Hdgfl3 – Hepatoma-derived growth factor-related protein 3 in Mus musculus

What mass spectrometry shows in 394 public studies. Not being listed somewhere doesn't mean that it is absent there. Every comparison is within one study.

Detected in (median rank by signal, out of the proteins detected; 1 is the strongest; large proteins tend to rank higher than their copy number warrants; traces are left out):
- forebrain excitatory neurons  no. 170 of 4700 (1 study)
- neural retina  no. 250 of 6200 (2 studies, 160 to 340)
- inhibitory forebrain neurons  no. 190 of 3800 (1 study)
- cone photoreceptors  no. 140 of 1100 (1 study)
- dentate gyrus granule cell layer  no. 300 of 3700 (1 study)
- rod photoreceptors  no. 160 of 1100 (1 study)
- retina  no. 420 of 3000 (15 studies, middle half 250 to 670)
- kidney glomerulus  no. 800 of 8800 (1 study)
- primary neurons  no. 940 of 9200 (1 study)
- superior mesenteric artery  no. 500 of 2400 (1 study)
- large intestine  no. 910 of 7300 (1 study)
- cortex  no. 700 of 4200 (3 studies, 450 to 1100)
- cultured hippocampal neurons  no. 730 of 4400 (1 study)
- glomerular endothelial cells  no. 710 of 4000 (1 study)
- pancreatic islets  no. 850 of 5700 (6 studies, 240 to 1800)
- mesangial cells  no. 680 of 3500 (1 study)
- spinal cord stem cell cultures  no. 850 of 4900 (1 study)
- hippocampal CA pyramidal cell layer  no. 760 of 3800 (1 study)
- aorta  no. 830 of 4400 (3 studies, 730 to 1600)
- glomeruli  no. 1200 of 9700 (1 study)
- tendon  no. 810 of 3600 (1 study)
- brainstem  no. 950 of 5000 (2 studies, 860 to 1000)
- Neuro-2a cells  no. 1100 of 6900 (3 studies, 1100 to 1200)
- cortical cultures  no. 710 of 2700 (2 studies, 440 to 990)
- thoracic aorta  no. 1300 of 7900 (1 study)
- hypothalamus  no. 900 of 3900 (9 studies, middle half 760 to 960)
- striatum  no. 1000 of 4700 (9 studies, middle half 840 to 1200)
- round spermatids  no. 1100 of 5200 (1 study)
- podocytes  no. 1100 of 5500 (2 studies, 850 to 1400)
- circle of Willis  no. 960 of 4000 (1 study)
- gonadal adipose tissue  no. 1200 of 6400 (1 study)
- cortical cultures (Mus musculus with Human alphaherpesvirus 1)  no. 1000 of 4100 (1 study)
- brain  no. 1100 of 5100 (41 studies, middle half 900 to 1800)
- motor cortex  no. 740 of 2100 (1 study)
- cerebral cortex  no. 1200 of 5000 (13 studies, middle half 720 to 1300)
- prefrontal cortex  no. 1300 of 5600 (4 studies, 1000 to 2800)
- cortical GFP-negative cells  no. 1100 of 3900 (2 studies, 870 to 1300)
- olfactory bulb  no. 1000 of 3600 (3 studies, 700 to 1500)
- cerebellum  no. 1000 of 3400 (13 studies, middle half 500 to 1500)
- cortical projection neurons  no. 660 of 1400 (1 study)
- nucleus accumbens  no. 1100 of 3600 (2 studies, 920 to 1200)
- ovary  no. 1500 of 6900 (2 studies, 990 to 2000)
- dentate gyrus  no. 1100 of 3800 (2 studies, 880 to 1300)
- lung tumor  no. 1200 of 4400 (1 study)
- astrocytes  no. 1500 of 6200 (1 study)
- forebrain  no. 1300 of 4700 (2 studies, 1100 to 1500)
- cortical neurons  no. 1400 of 4900 (9 studies, middle half 510 to 1700)
- hippocampus  no. 1300 of 4400 (37 studies, middle half 940 to 1600)
- neocortex  no. 1400 of 5100 (1 study)
- neuroblastoma tumor  no. 1800 of 8200 (2 studies, 1700 to 1900)
- spinal cord  no. 1200 of 3400 (4 studies, 1100 to 1700)
- spleen T cells  no. 1200 of 3300 (1 study)
- cortical neurons (Mus musculus with West Nile virus)  no. 1400 of 4800 (1 study)
- glomerulus  no. 1300 of 4100 (4 studies, 950 to 1700)
- small intestine  no. 1600 of 6000 (2 studies, 640 to 2600)
- microglia  no. 1700 of 6500 (4 studies, 630 to 5200)
- embryonic cerebral cortex  no. 1600 of 6200 (2 studies, 1300 to 2000)
- sciatic nerve  no. 1700 of 6400 (5 studies, 680 to 2800)
- prostate  no. 1200 of 3100 (2 studies, 780 to 1600)
- corpus callosum  no. 1600 of 5100 (2 studies, 1200 to 2000)
- brain endothelial cells  no. 1600 of 4900 (4 studies, 980 to 1900)
- frontal cortex  no. 1700 of 5400 (2 studies, 1500 to 1900)
- dorsal root ganglion  no. 2100 of 7900 (3 studies, 1400 to 3500)
- naive CD8+ T cells  no. 1600 of 4700 (2 studies, 1500 to 1800)
- thalamus  no. 2200 of 8800 (1 study)
- cortico-hippocampal neurons  no. 1500 of 3800 (1 study)
- testis  no. 1900 of 5900 (7 studies, 150 to 4100)
- ventral tegmental area  no. 1400 of 3200 (1 study)
- muscle-tendon junction  no. 1400 of 3400 (1 study)
- peripheral nerve  no. 1300 of 2900 (1 study)
- lens fiber cells  no. 1200 of 2300 (1 study)
- suprachiasmatic nucleus  no. 980 of 1500 (1 study)
- liver sinusoidal endothelial cells  no. 2000 of 6500 (1 study)
- MEF cells  no. 1800 of 5100 (1 study)
- MIN6 cells  no. 2300 of 8300 (1 study)
- lung  no. 2000 of 6000 (16 studies, middle half 1200 to 2600)
- stomach  no. 2300 of 7700 (3 studies, 1200 to 3000)
- cardiac outflow tract  no. 2100 of 6200 (1 study)
- liver endothelial cells  no. 1700 of 4100 (1 study)
- intestine  no. 2400 of 7800 (2 studies, 1700 to 3000)
- visceral adipose tissue  no. 2100 of 6300 (2 studies, 1300 to 3000)
- subcutaneous adipose tissue  no. 2100 of 6200 (2 studies, 1200 to 3100)
- NIH-3T3 cells  no. 2000 of 5300 (6 studies, 900 to 2800)
- colon  no. 2500 of 7500 (5 studies, 2100 to 2900)
- back skin dermis  no. 1200 of 1900 (1 study)
- kidney (Mus musculus with Mouse kidney parvovirus)  no. 1300 of 2100 (1 study)
- CD8+ T cells  no. 2400 of 6700 (11 studies, middle half 1600 to 2700)
- right ventricle  no. 2000 of 4800 (2 studies, 1900 to 2100)
- peritoneal mast cells  no. 2000 of 4700 (1 study)
- NSC-34 cells  no. 2300 of 6300 (1 study)
- subcutaneous white adipose tissue  no. 2300 of 6100 (3 studies, 1000 to 2700)
- ear dermis  no. 1300 of 2000 (1 study)
- soleus muscle  no. 2000 of 4600 (4 studies, 990 to 2900)
- medial prefrontal cortex  no. 1500 of 2400 (1 study)
- colon (Mus musculus with Citrobacter rodentium)  no. 2100 of 4700 (1 study)
- mixed forebrain culture  no. 1800 of 3300 (1 study)
- skeletal muscle  no. 1900 of 3700 (5 studies, 1500 to 2700)
- cecum  no. 2000 of 4200 (1 study)
- spinal cord neural stem cells  no. 2300 of 5400 (1 study)
- left ventricle  no. 2300 of 5100 (2 studies, 2200 to 2400)
- Th2 cells  no. 2700 of 7200 (2 studies, 970 to 4500)
- heart  no. 2200 of 4600 (19 studies, middle half 1700 to 2800)
- hippocampal neurons  no. 2800 of 7300 (2 studies, 1400 to 4300)
- cortical thymic epithelial cells  no. 1800 of 2900 (1 study)
- spleen  no. 2900 of 7400 (8 studies, middle half 1700 to 4000)
- diaphragm  no. 2600 of 6100 (1 study)
- fibroblasts  no. 3100 of 7900 (1 study)
- LM3 cells  no. 2600 of 5800 (1 study)
- brown adipose tissue  no. 2700 of 6000 (5 studies, 1600 to 3600)
- adipose tissue  no. 2800 of 6500 (1 study)
- thymus  no. 3100 of 7900 (2 studies, 2900 to 3400)
- neural stem cells  no. 2300 of 4000 (3 studies, 1900 to 5800)
- embryo head  no. 3100 of 7400 (1 study)
- marginal zone B cells  no. 2600 of 4900 (1 study)
- splenic marginal zone B cells  no. 2600 of 4900 (1 study)
- muscle  no. 2200 of 3500 (1 study)
- kidney  no. 2900 of 5900 (15 studies, middle half 2000 to 3300)
- T cells  no. 3200 of 6800 (2 studies, 2400 to 3900)
- forepaw  no. 2300 of 3500 (1 study)
- spermatogonia  no. 2600 of 4600 (1 study)
- embryonic fibroblasts  no. 3100 of 6400 (11 studies, middle half 2600 to 4400)
- fetal liver HSPCs  no. 2300 of 3300 (1 study)
- jejunum  no. 3500 of 7600 (2 studies, 2500 to 4500)
- liver  no. 3100 of 5700 (18 studies, middle half 2300 to 4100)
- right atrium  no. 3000 of 5500 (1 study)
- head  no. 3100 of 5800 (1 study)
- alveolar type 2 cells  no. 2500 of 3700 (1 study)
- CD4+ T cells  no. 3500 of 7100 (7 studies, 1400 to 5000)
- skin  no. 3200 of 5400 (2 studies, 1500 to 4800)
- paw skin  no. 3600 of 6900 (2 studies, 2900 to 4200)
- cardiomyocytes  no. 3300 of 5800 (2 studies, 2800 to 3800)
- calvarial osteoblasts  no. 3000 of 4800 (1 study)
- epididymal white adipose tissue  no. 3500 of 6200 (3 studies, 2500 to 3900)
- tenocytes  no. 3600 of 6200 (1 study)
- retinal progenitor cells  no. 3100 of 4700 (1 study)
- gonadal white adipocytes  no. 4000 of 7600 (1 study)
- lymph node T cells  no. 3800 of 7000 (1 study)
- peritoneal exudate cells  no. 3200 of 4700 (1 study)
- bone marrow  no. 3800 of 6200 (1 study)
- cytotoxic T cells  no. 3900 of 6800 (3 studies, 3800 to 4200)
- Th17 cells  no. 3800 of 6000 (1 study)
- heart left ventricle  no. 3500 of 5100 (2 studies, 3500 to 3600)
- pancreas  no. 4400 of 7400 (2 studies, 4300 to 4400)
- somites  no. 4700 of 7800 (1 study)
- cortical astrocytes  no. 4300 of 6500 (1 study)
- lung fibroblasts  no. 4600 of 7100 (1 study)
- posterior presomitic mesoderm  no. 5000 of 7800 (1 study)

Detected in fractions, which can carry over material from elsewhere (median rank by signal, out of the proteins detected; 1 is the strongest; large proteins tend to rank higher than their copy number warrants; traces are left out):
- brain microvessels, microvascular fragments  no. 160 of 9100 (1 study)
- leptotene/zygotene spermatocytes, chromatin  no. 130 of 1700 (1 study)
- brain, pericentric heterochromatin  no. 190 of 2800 (1 study)
- retina outer nuclear layer, outer nuclear layer  no. 210 of 3200 (1 study)
- brain, RNA-bound proteins (XRNAX)  no. 110 of 670 (1 study)
- brain, peptide fraction (molecular weight cut-off filtrate)  no. 120 of 630 (1 study)
- pachytene/diplotene/diakinesis spermatocytes, chromatin  no. 240 of 2000 (1 study)
- brain, nucleus  no. 300 of 3100 (1 study)
- forebrain excitatory neurons, nucleus  no. 260 of 2100 (1 study)
- cortical neuron soma, soma  no. 530 of 5800 (1 study)
- brain and spinal cord, myelin  no. 460 of 4400 (1 study)
- Neuro-2a cells, insoluble fraction  no. 210 of 800 (1 study)
- cortical cultures, culture medium (Mus musculus with Human alphaherpesvirus 1)  no. 420 of 2600 (1 study)
- embryonic fibroblasts, chromatin gradient fraction 4  no. 440 of 1900 (1 study)
- cortical cultures, culture medium  no. 630 of 2500 (1 study)
- embryonic stem cells, chromatin  no. 1600 of 7900 (1 study)
- cerebral cortex, cytosol  no. 1800 of 8200 (1 study)
- hippocampus, cytosol  no. 2300 of 7800 (1 study)

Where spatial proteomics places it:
- nucleus, including nuclear pore complex  cortical neurons

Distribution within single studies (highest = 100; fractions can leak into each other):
- brain 100, kidney 43, liver 21
- brain pericentric heterochromatin 100, brain nucleus 39, liver pericentric heterochromatin 9, liver nucleus 1
- tendon 100, muscle-tendon junction 33, skeletal muscle 26
- microglia 100, cultured microglia 7
- brain 100, kidney 26, liver 14
- brain 100, lung 48, small intestine 40, large intestine 38, down to bone marrow 6
- dorsal root ganglion 100, dorsal spinal cord 87, sciatic nerve 84, paw skin 36
- fractions of neural stem cells: nucleus 100, cytosol 10, whole 5

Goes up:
- treated vs untreated, in distal colon of mice: 1.6x (n=8)
- 72 h of epiblast-like cell induction vs untreated, in mouse embryonic stem cells (E14TG2a) differentiated towards epiblast-like cells: 5.7x (n=4)
- 96 h vs 0 h, in mouse embryonic stem cell-derived gastruloids: 1.9x (n=3)
- 120 h vs 0 h, in mouse embryonic stem cell-derived gastruloids: 2.5x (n=3)
- heterozygous Chchd10 mutant knock-in vs wild type, in heart tissue of mice: 1.3x (n=4)
- AAV wild-type Rbm20 vs PBS, in wild-type mice, in hearts of mice: 1.5x (n=4)
- Foxn1 overexpression vs GFP control, both in normoxia, in cultured mouse keratinocytes co-cultured with dermal fibroblasts: 1.9x
- Foxn1 overexpression vs GFP control, both in hypoxia, in cultured mouse keratinocytes co-cultured with dermal fibroblasts: 5.3x
- unilateral ureteral obstruction vs sham operation, in kidney of adult mice: 2.3x (n=5)
- 32 °C vs 37 °C, both in 350 mOsm/l medium, in quiescent primary lung fibroblasts from mice, grown to confluence in culture: 1.4x (n=2)
- E15.5 vs E14, in neocortex lysate of CD-1 mice: 1.6x (n=3)
- 4 weeks vs 1 week of age, in spleen of C57BL/6J mice: 1.8x (n=10)
- 8 weeks vs 4 weeks of age, in spleen of C57BL/6J mice: 1.6x (n=10)

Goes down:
- low-quality vs standard-quality feeder layer, medium at 16 h, in conditioned medium of lethally irradiated mouse 3T3-J2 fibroblast feeder cells: 3.1x (n=3)
- high-fat diet vs regular chow diet, 3 months, in aorta of Ldlr-deficient mice: 6x (n=4)
- CD3/CD28 activation for 48 h vs non-stimulated, empty vector, in primary CD4+ T cells from mice transduced with an empty vector: 1.5x (n=4)
- CD3/CD28 stimulation for 48 h vs not stimulated, Foxk1 knockout, in CD8+ T cells from wild-type mice: 2.6x (n=4)
- lysolecithin lesion at 7 dpi vs no injection, in corpus callosum of mice: 1.7x (n=4)
- lysolecithin lesion at 14 dpi vs no injection, in corpus callosum of mice: 1.5x (n=5)
- cyclopiazonic acid (36 h) vs untreated, in cranial motor neurons induced from mouse embryonic stem cells: 2x (n=2)
- medium from Atg7 knockout adipocytes vs medium from wild type adipocytes, both on high-fat diet, in medium conditioned for 24 h by gonadal white adipose tissue adipocytes from high-fat-diet-fed mice: 2.1x (n=4)
- high-fat diet-induced obesity vs chow-fed control, in inguinal white adipose tissue of adult male C57BL/6J mice: 1.9x (n=5)
- osmotic stress (sucrose 450 mosm/L, 24 h) vs control medium, both mock transfected, in mouse embryonic fibroblast (MEF) cells: 1.6x (n=5)
- beta-cell Vps41 knockout vs floxed control, in pancreatic islets of female mice: 1.8x (n=3)
- 24 h 2D culture of primary hepatocytes vs whole liver, in primary hepatocytes isolated from liver of adult male C57BL/6NTac mice and 2D-cultured vs liver of adult male C57BL/6NTac mice: quantified only in Liver (n=8)
- imiquimod with vehicle gel vs vehicle gel only, in back skin of adult mice: 1.6x (n=6)

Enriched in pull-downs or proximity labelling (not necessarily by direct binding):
- MECP2 BioID pull-down vs luciferase BioID control, in BioID streptavidin pull-downs from cultured mouse cortical neurons: 3.8x (n=3)
- EdU pulse vs DMSO control, harvested immediately, in streptavidin pull-downs of EdU-labelled DNA-bound proteins from murine polyomavirus-infected C57 mouse embryonic fibroblasts: quantified only in Pulse EdU (n=5)
- BMAL1 pull-down vs IgG control, ZT7, in chromatin immunoprecipitates from formaldehyde-crosslinked liver of C57BL/6N mice: quantified only in BMAL1 ZT7 (n=4)
- PROX1 pull-down vs control IgG, in anti-PROX1 and control IgG chromatin pull-downs from crosslinked nuclear extracts of liver of adult C57BL/6N mice: quantified only in PROX1 (n=4)
- inceptor antibody IP vs isotype control IP, in anti-inceptor immunoprecipitates from testis of adult wild-type mice vs anti-IgG isotype control immunoprecipitates from testis of adult wild-type mice: 12x (n=6)

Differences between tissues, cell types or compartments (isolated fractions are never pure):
- cerebellum vs frontal cortex, in Mus musculus: 2x higher (n=8)
- GFP-positive interneurons vs GFP-negative cells, both from sham mice, in Mus musculus: 3.2x higher (n=6)
- dentate gyrus granule cells vs CA pyramidal cells, in Mus musculus: 2.7x higher (n=2)
- kidney vs brain, in Mus musculus: 2.3x lower (n=2)
- kidney vs brain, in Mus musculus: 3.9x lower (n=2)
- kidney vs liver, ZT4, in Mus musculus nuclear extract: 4.5x higher (n=3)
- kidney vs liver, ZT7, in Mus musculus nuclear extract: 6.1x higher (n=3)
- liver vs brain, in Mus musculus: 4.9x lower (n=2)
- liver vs brain, in Mus musculus: 7.1x lower (n=2)
- lung vs liver, ZT7, in Mus musculus nuclear extract: 7.7x higher (n=3)
- lung vs liver, ZT10, in Mus musculus nuclear extract: 6.8x higher (n=3)
- nucleus vs whole cell input, in mouse neural stem cells: 16x higher (n=4)
- nucleus vs cytosol, in mouse neural stem cells: 9.1x higher (n=4)
- outer nuclear layer vs photoreceptor segments, in control mice, in Mus musculus: 12x higher (n=6)
- tendon vs central muscle, in soleus muscle of mice, dissected into parts: 3.4x higher (n=4)
- tendon vs muscle-tendon junction, in soleus muscle of mice, dissected into parts: 2.8x higher (n=4)

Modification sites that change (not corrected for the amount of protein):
- S121 phosphorylation (Q9JMG7): P301S (PS19) tauopathy model vs wild type, in brain (anterior left hemisphere) of mice: 1.6x lower (n=4)